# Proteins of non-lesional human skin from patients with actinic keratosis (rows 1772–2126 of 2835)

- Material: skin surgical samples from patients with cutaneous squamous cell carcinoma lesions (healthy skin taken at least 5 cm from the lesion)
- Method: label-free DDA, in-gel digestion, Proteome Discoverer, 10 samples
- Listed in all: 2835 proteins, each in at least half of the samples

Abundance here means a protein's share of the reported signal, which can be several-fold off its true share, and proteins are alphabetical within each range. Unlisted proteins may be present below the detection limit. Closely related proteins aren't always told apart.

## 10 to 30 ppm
- ABI1
- ACBD3
- ACOT7
- AGK
- AHCYL1
- AK4
- ALCAM
- AMDHD2
- ANXA8
- ARMC10
- ASAP2
- BCAM
- BOP1
- BZW2
- CARD18
- CD209
- CDC5L
- CDIPT
- CFHR1
- CLTB
- CLUH
- COPS2
- CORO7-PAM16
- COX7A2
- CPB2
- CTPS1
- CYB5B
- CYB5R2
- DAP3
- DDX42
- DKC1
- DNAJC13
- DNAJC7
- DPYD
- Transmembrane 9 superfamily member (E9PSI1)
- ECM1
- EIF2A
- EMC1
- EML4
- ENOPH1
- EPB41
- EPB42
- EPX
- ERG28
- ERGIC1
- EXOSC6
- FAM120A
- FBLN5
- FEN1
- FNTA
- G3BP1
- GAN
- GHITM
- GLS
- GNA13
- GOLGB1
- GPC1
- GSTM5
- GYG1
- GYS1
- H2AC25
- HERC4
- HIP1R
- HNRNPH2
- HRNR
- HSD11B1
- HTATIP2
- ICAM1
- IDH3G
- IGLV7-46
- IKBIP
- IRGQ
- ISOC2
- ITPA
- KPNA3
- LAMA3
- LASP1
- LYPD3
- MAN1B1
- MATN2
- MCM3
- MCM7
- MICAL1
- MOV10
- NAP1L4
- NCBP1
- NCK1
- NEK9
- NELFB
- NIPSNAP1
- NIPSNAP3A
- NIT1
- NME3
- NMT1
- NOP2
- NPC1
- NPLOC4
- NUP160
- NUP205
- OPTN
- OSTC
- PABPC4
- PDCD11
- PECAM1
- PEX11B
- PFAS
- PFDN2
- PITHD1
- PITPNB
- PLAA
- PLBD1
- PLCD1
- PLXDC2
- POLR2B
- PPM1A
- PPP1R13L
- PPP2R5E
- PPP3R1
- PPT1
- PRKAA1
- PRPF40A
- PRPF6
- PRPS1
- PSAPL1
- PTER
- PTPN11
- RAB21
- RAB27B
- RAP1A
- RAP2B
- RBM3
- RBM39
- RBM8A
- RHOA
- RHOT1
- RPE
- RPL37A
- SAE1
- SAMM50
- SART3
- SCAMP2
- SGPL1
- SKIC8
- SLC7A5
- SLC7A8
- SMARCA5
- SMC1A
- SORBS1
- SP100
- SPON1
- SPRR1B
- SRPX
- STAM
- STAT6
- STEAP4
- STIM1
- STING1
- STX4
- SUMF2
- TES
- THYN1
- TIMM44
- TLN2
- TMEM164
- TSG101
- UMPS
- VKORC1L1
- VRK1
- VTA1
- WASHC5
- WDR77
- WNK1
- ZMPSTE24

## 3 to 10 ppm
- Ig-like domain-containing protein (A0A0G2JRQ6)
- Lethal(3)malignant brain tumor-like protein 1 (A0A590UK80)
- ABI3BP
- ACAP2
- ACIN1
- ACSF2
- ADAR
- AGA
- AGPS
- AHCYL2
- AIMP2
- AP1M1
- APOO
- ARFGEF2
- ARHGEF1
- ARHGEF12
- ARL8A
- ATAD3A
- ATP13A1
- ATP2A3
- ATP6V1G1
- cDNA FLJ60124, highly similar to Mitochondrial dicarboxylate carrier (B4DLN1)
- BAIAP2
- BASP1
- BAX
- BBOX1
- BCLAF1
- BPNT1
- BRIX1
- CACYBP
- CAPRIN1
- CCDC22
- CCN5
- CCS
- CD2AP
- CD5L
- CEACAM6
- CERS4
- CHID1
- CHMP4B
- CLCA2
- CLDN1
- CLYBL
- CP
- CRK
- CRKL
- CRTAP
- CSK
- CTNNBL1
- CUL5
- DARS2
- DBN1
- DCTN4
- DDX23
- DDX46
- DDX58
- DERA
- DGKA
- DGLUCY
- DNAJA1
- DST
- DUSP23
- EI24
- EIF1AX
- EIF2B3
- EIF3G
- EIF5
- EIF5B
- ELANE
- ELOVL1
- EMC3
- EXOC5
- EXOC6B
- FBP2
- FCGRT
- FKBP15
- FRY
- GAR1
- GMFB
- GNAQ
- GOLGA2
- GORASP2
- GTPBP4
- HBG1
- HCFC1
- HDHD5
- HMOX2
- HPCAL1
- IFIT1
- IGHV3-49
- IGHV5-51
- IGKV3-7
- IL1RN
- IL36G
- KANK2
- KIF13B
- KPNA4
- KRT6C
- LMCD1
- LRRFIP1
- LSM6
- MMUT
- MPST
- MRC2
- MRPL4
- MT-ND5
- MTDH
- MYH7
- NADK2
- NCLN
- NDUFB5
- NEGR1
- NFKB1
- NLRX1
- NPTN
- NUP43
- OGFR
- PAK2
- PARP4
- PBXIP1
- PDK3
- PDS5A
- PHYHD1
- PLXNB2
- PMPCA
- POTEJ
- PPP2R5D
- PPP6C
- PRKAG1
- PRPSAP1
- PSMB10
- PTGDS
- PTGES2
- PTPN1
- PTX3
- RBM14
- RDX
- RELA
- RFC4
- RMDN1
- RMDN3
- RNF213
- ROCK2
- RPL32
- RPL9
- RPLP2
- RRAGC
- S100A16
- SCPEP1
- SERPINA4
- SERPINA7
- SERPINB7
- SLC25A20
- SLC44A1
- SLMAP
- SMARCA4
- SMU1
- SNX12
- SNX27
- SPR
- SSH3
- STMN2
- STXBP2
- SULT1A1
- SYNE3
- TARDBP
- TBC1D4
- TBCB
- THUMPD1
- TJP2
- TM9SF4
- TMEM167A
- TMX2
- TMX3
- TNFAIP2
- TPMT
- TXNDC12
- U2SURP
- VPS16
- VWA8
- XRN2
- ZW10